B''EPSILON, Probable serine/threonine protein phosphatase 2A regulatory subunit B''epsilon in Arabidopsis thaliana [Q84JI6]

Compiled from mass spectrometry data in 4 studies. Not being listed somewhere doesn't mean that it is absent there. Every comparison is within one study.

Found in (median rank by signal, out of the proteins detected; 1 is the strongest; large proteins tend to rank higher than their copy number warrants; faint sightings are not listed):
shoot  rank 3000 of 6100 (2 studies, 2600 to 3400)
root  rank 3500 of 7300 (2 studies, 2800 to 4300)

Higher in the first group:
leaves of mature rosette of Arabidopsis thaliana; ciaf1-1 mutant vs wild type Col-0: 1.7x (n=2)

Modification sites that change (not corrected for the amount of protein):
S73 and/or S84 phosphorylation (Q84JI6): Arabidopsis thaliana suspension cell cultures; phosphate vs phosphate-starved: 3.2x higher (n=4)
S73 and/or S84 phosphorylation (Q84JI6): Arabidopsis thaliana suspension cell cultures; phosphite vs phosphate-starved: 3.4x higher (n=3)